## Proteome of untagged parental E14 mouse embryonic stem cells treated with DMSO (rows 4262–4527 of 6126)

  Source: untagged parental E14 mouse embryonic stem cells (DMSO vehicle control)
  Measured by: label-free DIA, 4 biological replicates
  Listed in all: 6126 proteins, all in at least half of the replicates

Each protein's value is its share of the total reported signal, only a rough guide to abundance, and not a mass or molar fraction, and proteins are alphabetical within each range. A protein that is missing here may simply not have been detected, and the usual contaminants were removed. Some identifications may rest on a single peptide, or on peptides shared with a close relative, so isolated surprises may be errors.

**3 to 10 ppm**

| gene | protein |
| --- | --- |
| Aar2 | Protein AAR2 homolog |
| Abcb10 | ATP-binding cassette sub-family B member 10, mitochondrial |
| Abr | Active breakpoint cluster region-related protein |
| Acad11 | Acyl-CoA dehydrogenase family member 11 |
| Actn2 | Alpha-actinin-2 |
| Actr1b | Beta-centractin |
| Aff4 | AF4/FMR2 family member 4 |
| Agap3 | Arf-GAP with GTPase, ANK repeat and PH domain-containing protein 3 |
| Agpat5 | 1-acyl-sn-glycerol-3-phosphate acyltransferase epsilon |
| Akap8l | A-kinase anchor protein 8-like |
| Alkbh7 | Alpha-ketoglutarate-dependent dioxygenase alkB homolog 7, mitochondrial |
| Ambra1 | Activating molecule in BECN1-regulated autophagy protein 1 |
| Amfr | E3 ubiquitin-protein ligase AMFR |
| Anapc16 | Anaphase-promoting complex subunit 16 |
| Ankfy1 | Rabankyrin-5 |
| Ankrd13a | Ankyrin repeat domain-containing protein 13A |
| Ankrd28 | Serine/threonine-protein phosphatase 6 regulatory ankyrin repeat subunit A |
| Ankrd40 | Ankyrin repeat domain-containing protein 40 |
| Anks1a | Ankyrin repeat and SAM domain-containing protein 1A |
| Anxa2 | Annexin A2 |
| Apmap | Adipocyte plasma membrane-associated protein |
| Arrb2 | Beta-arrestin-2 |
| Ascc3 | Activating signal cointegrator 1 complex subunit 3 |
| Aspm | Abnormal spindle-like microcephaly-associated protein homolog |
| Atg3 | Ubiquitin-like-conjugating enzyme ATG3 |
| Atg4b | Cysteine protease ATG4B |
| Atl3 | Atlastin-3 |
| Atm | Serine-protein kinase ATM |
| Atp5mk | ATP synthase F(0) complex subunit k, mitochondrial |
| Atpaf1 | ATP synthase mitochondrial F1 complex assembly factor 1 |
| B2m | Beta-2-microglobulin |
| Babam2 | BRISC and BRCA1-A complex member 2 |
| Bach1 | Transcription regulator protein BACH1 |
| Banp | Protein BANP |
| Bcl2l14 | Apoptosis facilitator Bcl-2-like protein 14 |
| Bcl9 | B-cell CLL/lymphoma 9 protein |
| Becn1 | Beclin-1 |
| Bloc1s1 | Biogenesis of lysosome-related organelles complex 1 subunit 1 |
| Brcc3 | Lys-63-specific deubiquitinase BRCC36 |
| Cactin | Splicing factor Cactin |
| Cacul1 | CDK2-associated and cullin domain-containing protein 1 |
| Cadm1 | Cell adhesion molecule 1 |
| Ccdc117 | Coiled-coil domain-containing protein 117 |
| Ccnk | Cyclin-K |
| Cd81 | CD81 antigen |
| Cdc16 | Cell division cycle protein 16 homolog |
| Cdkn1b | Cyclin-dependent kinase inhibitor 1B |
| Cers5 | Ceramide synthase 5 |
| Cfap54 | Cilia- and flagella-associated protein 54 |
| Chd7/Chd8 | Chromodomain-helicase-DNA-binding protein 7 |
| Chmp7 | Charged multivesicular body protein 7 |
| Coprs | Coordinator of PRMT5 and differentiation stimulator |
| Coq3 | Ubiquinone biosynthesis O-methyltransferase, mitochondrial |
| Crot | Peroxisomal carnitine O-octanoyltransferase |
| Cxxc5 | CXXC-type zinc finger protein 5 |
| Cyth2 | Cytohesin-2 |
| Dalrd3 | DALR anticodon-binding domain-containing protein 3 |
| Dcxr | L-xylulose reductase |
| Ddah1 | N(G),N(G)-dimethylarginine dimethylaminohydrolase 1 |
| Dennd2b | DENN domain-containing protein 2B |
| Dera | Deoxyribose-phosphate aldolase |
| Dhrs13 | Dehydrogenase/reductase SDR family member 13 |
| Dlg5 | Disks large homolog 5 |
| Dlgap3 | Disks large-associated protein 3 |
| Dmrt1 | Doublesex- and mab-3-related transcription factor 1 |
| Drosha | Ribonuclease 3 |
| Dyrk1a | Dual specificity tyrosine-phosphorylation-regulated kinase 1A |
| Ehhadh | Peroxisomal bifunctional enzyme |
| Eipr1 | EARP and GARP complex-interacting protein 1 |
| Elmo1 | Engulfment and cell motility protein 1 |
| Emb | Embigin |
| Epb41l4a | Band 4.1-like protein 4A |
| Epn1 | Epsin-1 |
| Eps8 | Epidermal growth factor receptor kinase substrate 8 |
| Eps8l2 | Epidermal growth factor receptor kinase substrate 8-like protein 2 |
| Eras | GTPase ERas |
| Ergic1 | Endoplasmic reticulum-Golgi intermediate compartment protein 1 |
| Espl1 | Separin |
| Exoc5 | Exocyst complex component 5 |
| Exoc7 | Exocyst complex component 7 |
| Fads2 | Acyl-CoA 6-desaturase |
| Fam111a | Serine protease FAM111A |
| Fbxo15 | F-box only protein 15 |
| Fbxo5 | F-box only protein 5 |
| Fhip1b | FHF complex subunit HOOK-interacting protein 1B |
| Fkbp6 | Inactive peptidyl-prolyl cis-trans isomerase FKBP6 |
| Fzd7 | Frizzled-7 |
| Gaa | Lysosomal alpha-glucosidase |
| Gabarapl2 | Gamma-aminobutyric acid receptor-associated protein-like 2 |
| Galnt1 | Polypeptide N-acetylgalactosaminyltransferase 1 |
| Gapdhs | Glyceraldehyde-3-phosphate dehydrogenase, testis-specific |
| Ghitm | Growth hormone-inducible transmembrane protein |
| Gkap1 | G kinase-anchoring protein 1 |
| Gopc | Golgi-associated PDZ and coiled-coil motif-containing protein |
| Gorasp1 | Golgi reassembly-stacking protein 1 |
| Gphn | Gephyrin |
| Gtpbp3 | 5-taurinomethyluridine-[tRNA] synthase subunit GTPB3, mitochondrial |
| Gtpbp6 | Putative GTP-binding protein 6 |
| Guk1 | Guanylate kinase |
| Gys1 | Glycogen [starch] synthase, muscle |
| Hacd2 | Very-long-chain (3R)-3-hydroxyacyl-CoA dehydratase 2 |
| Hmg20a | High mobility group protein 20A |
| Hscb | Iron-sulfur cluster co-chaperone protein HscB |
| Ina | Alpha-internexin |
| Inpp5f | Phosphatidylinositide phosphatase SAC2 |
| Inppl1 | Phosphatidylinositol 3,4,5-trisphosphate 5-phosphatase 2 |
| Irf9 | Interferon regulatory factor 9 |
| Itsn2 | Intersectin-2 |
| Jund | Transcription factor JunD |
| Kank3 | KN motif and ankyrin repeat domain-containing protein 3 |
| Kat5 | Histone acetyltransferase KAT5 |
| Kat6a | Histone acetyltransferase KAT6A |
| Kirrel1 | Kin of IRRE-like protein 1 |
| Kmt2a | Histone-lysine N-methyltransferase 2A |
| Lancl1 | Glutathione S-transferase LANCL1 |
| Lin54 | Protein lin-54 homolog |
| Lrrc57 | Leucine-rich repeat-containing protein 57 |
| Lsr | Lipolysis-stimulated lipoprotein receptor |
| Mafg | Transcription factor MafG |
| Map4k3 | Mitogen-activated protein kinase kinase kinase kinase 3 |
| Marchf7 | E3 ubiquitin-protein ligase MARCHF7 |
| Mb21d2 | Nucleotidyltransferase MB21D2 |
| Mcee | Methylmalonyl-CoA epimerase, mitochondrial |
| Mettl13 | eEF1A lysine and N-terminal methyltransferase |
| Mettl14 | N(6)-adenosine-methyltransferase non-catalytic subunit METTL14 |
| Mettl2 | tRNA N(3)-cytidine methyltransferase METTL2 |
| Mfge8 | Lactadherin |
| Mgme1 | Mitochondrial genome maintenance exonuclease 1 |
| Mindy1 | Ubiquitin carboxyl-terminal hydrolase MINDY-1 |
| Mnd1 | Meiotic nuclear division protein 1 homolog |
| Mpi | Mannose-6-phosphate isomerase |
| Mrpl30 | Large ribosomal subunit protein uL30m |
| Mrpl49 | Large ribosomal subunit protein mL49 |
| Msantd4 | Myb/SANT-like DNA-binding domain-containing protein 4 |
| Msh3 | DNA mismatch repair protein Msh3 |
| Msi1/Msi2 | RNA-binding protein Musashi homolog 1 |
| Msl1 | Male-specific lethal 1 homolog |
| Msrb2 | Methionine-R-sulfoxide reductase B2, mitochondrial |
| Mterf3 | Transcription termination factor 3, mitochondrial |
| Mtfr1l | Mitochondrial fission regulator 1-like |
| Myo6 | Unconventional myosin-VI |
| Myo9a | Unconventional myosin-IXa |
| N4bp2l2 | NEDD4-binding protein 2-like 2 |
| Nadk | NAD kinase |
| Nagpa | N-acetylglucosamine-1-phosphodiester alpha-N-acetylglucosaminidase |
| Ncoa6 | Nuclear receptor coactivator 6 |
| Ndufaf2 | NADH dehydrogenase [ubiquinone] 1 alpha subcomplex assembly factor 2 |
| Nova2/Nova1 | RNA-binding protein Nova-2 |
| Npat | Protein NPAT |
| Nr5a2 | Nuclear receptor subfamily 5 group A member 2 |
| Nrap | Nebulin-related-anchoring protein |
| Nynrin | Protein NYNRIN |
| Ocrl | Inositol polyphosphate 5-phosphatase OCRL |
| Orc5 | Origin recognition complex subunit 5 |
| Os9 | Protein OS-9 |
| Otud5 | OTU domain-containing protein 5 |
| P33monox | Putative monooxygenase p33MONOX |
| Palm | Paralemmin-1 |
| Pank2 | Pantothenate kinase 2, mitochondrial |
| Pbx2 | Pre-B-cell leukemia transcription factor 2 |
| Pdcd2l | Programmed cell death protein 2-like |
| Pde6d | Retinal rod rhodopsin-sensitive cGMP 3',5'-cyclic phosphodiesterase subunit delta |
| Pet100 | Protein PET100 homolog, mitochondrial |
| Pi4k2a | Phosphatidylinositol 4-kinase type 2-alpha |
| Pik3r4 | Phosphoinositide 3-kinase regulatory subunit 4 |
| Pithd1 | PITH domain-containing protein 1 |
| Pkd2 | Polycystin-2 |
| Plxna1 | Plexin-A1 |
| Polr3e | DNA-directed RNA polymerase III subunit RPC5 |
| Ppm1f | Protein phosphatase 1F |
| Prpf18 | Pre-mRNA-splicing factor 18 |
| Psmg3 | Proteasome assembly chaperone 3 |
| R3hdm4 | R3H domain-containing protein 4 |
| Rad54l | DNA repair and recombination protein RAD54-like |
| Rag1 | V(D)J recombination-activating protein 1 |
| Rbm12b2/Rbm12b1 | RNA-binding protein 12B-B |
| Rcan1 | Calcipressin-1 |
| Rheb | GTP-binding protein Rheb |
| Rhot2 | Mitochondrial Rho GTPase 2 |
| Rilpl2/Rilpl1 | RILP-like protein 2 |
| Rmdn3 | Regulator of microtubule dynamics protein 3 |
| Rnf31 | E3 ubiquitin-protein ligase RNF31 |
| Rorc | Nuclear receptor ROR-gamma |
| Rpap2 | Putative RNA polymerase II subunit B1 CTD phosphatase Rpap2 |
| Rplp1 | Large ribosomal subunit protein P1 |
| Rps6kb1 | Ribosomal protein S6 kinase beta-1 |
| Rsrc1 | Serine/Arginine-related protein 53 |
| S100pbp | S100P-binding protein |
| Sap25 | Histone deacetylase complex subunit SAP25 |
| Sash1 | SAM and SH3 domain-containing protein 1 |
| Sbf1 | Myotubularin-related protein 5 |
| Selenos | Selenoprotein S |
| Senp2 | Sentrin-specific protease 2 |
| Setd6 | N-lysine methyltransferase SETD6 |
| Sfmbt2 | Scm-like with four MBT domains protein 2 |
| Sft2d3 | Vesicle transport protein SFT2C |
| Sh3pxd2a | SH3 and PX domain-containing protein 2A |
| Shcbp1 | SHC SH2 domain-binding protein 1 |
| Sin3b | Paired amphipathic helix protein Sin3b |
| Sipa1l1 | Signal-induced proliferation-associated 1-like protein 1 |
| Slc16a1 | Monocarboxylate transporter 1 |
| Slc20a1 | Sodium-dependent phosphate transporter 1 |
| Slc25a22 | Mitochondrial glutamate carrier 1 |
| Slfn9 | Schlafen family member 9 |
| Snapc1 | snRNA-activating protein complex subunit 1 |
| Sord | Sorbitol dehydrogenase |
| Ssr1 | Translocon-associated protein subunit alpha |
| Stat1 | Signal transducer and activator of transcription 1 |
| Stt3b | Dolichyl-diphosphooligosaccharide--protein glycosyltransferase subunit STT3B |
| Sun2 | SUN domain-containing protein 2 |
| Suv39h2 | Histone-lysine N-methyltransferase SUV39H2 |
| Swi5 | DNA repair protein SWI5 homolog |
| Synj1 | Synaptojanin-1 |
| Taf5l | TAF5-like RNA polymerase II p300/CBP-associated factor-associated factor 65 kDa subunit 5L |
| Taok1 | Serine/threonine-protein kinase TAO1 |
| Tbc1d22a | TBC1 domain family member 22A |
| Tbc1d9b | TBC1 domain family member 9B |
| Tbce | Tubulin-specific chaperone E |
| Tbcel | Tubulin-specific chaperone cofactor E-like protein |
| Tbrg1 | Transforming growth factor beta regulator 1 |
| Tceal8 | Transcription elongation factor A protein-like 8 |
| Tes | Testin |
| Tfcp2l1 | Transcription factor CP2-like protein 1 |
| Tmco6 | Transmembrane and coiled-coil domain-containing protein 6 |
| Tmem131 | Transmembrane protein 131 |
| Tmem258 | Dolichyl-diphosphooligosaccharide--protein glycosyltransferase subunit TMEM258 |
| Tmtc3 | Protein O-mannosyl-transferase TMTC3 |
| Top3a | DNA topoisomerase 3-alpha |
| Tpd52l1 | Tumor protein D53 |
| Trmt11 | tRNA (guanine(10)-N(2))-methyltransferase TRMT11 |
| Tsc22d4 | TSC22 domain family protein 4 |
| Tsen2 | tRNA-splicing endonuclease subunit Sen2 |
| Tut7 | Terminal uridylyltransferase 7 |
| Txndc15 | Thioredoxin domain-containing protein 15 |
| Ube2t | Ubiquitin-conjugating enzyme E2 T |
| Ubp1 | Upstream-binding protein 1 |
| Uimc1 | BRCA1-A complex subunit RAP80 |
| Usp28 | Ubiquitin carboxyl-terminal hydrolase 28 |
| Usp36 | Ubiquitin carboxyl-terminal hydrolase 36 |
| Usp37 | Ubiquitin carboxyl-terminal hydrolase 37 |
| Utp14b | U3 small nucleolar RNA-associated protein 14 homolog B |
| Vps36 | Vacuolar protein-sorting-associated protein 36 |
| Vps37c | Vacuolar protein sorting-associated protein 37C |
| Vps50 | Syndetin |
| Vps53 | Vacuolar protein sorting-associated protein 53 homolog |
| Vrk3 | Serine/threonine-protein kinase VRK3 |
| Wasf1 | Actin-binding protein WASF1 |
| Wdr26 | WD repeat-containing protein 26 |
| Xkr5 | XK-related protein 5 |
| Yipf4 | Protein YIPF4 |
| Zbtb11 | Zinc finger and BTB domain-containing protein 11 |
| Zbtb44 | Zinc finger and BTB domain-containing protein 44 |
| Zc3h3 | Zinc finger CCCH domain-containing protein 3 |
| Zc3h8 | Zinc finger CCCH domain-containing protein 8 |
| Zfp30 | Zinc finger protein 30 |
| Zfp82 | Zinc finger protein 82 |
| Zmat3 | Zinc finger matrin-type protein 3 |
| Znf280d | Zinc finger protein 280D |
| Znf451 | E3 SUMO-protein ligase ZNF451 |
| Znf511 | Zinc finger protein 511 |
| Znf574 | Zinc finger protein 574 |
| Znf592 | Zinc finger protein 592 |
| Znf654 | Zinc finger protein 654 |
| Znf740 | Zinc finger protein 740 |
| Znf771 | Zinc finger protein 771 |
| Zscan4f/Zscan4c | Zinc finger and SCAN domain containing protein 4F |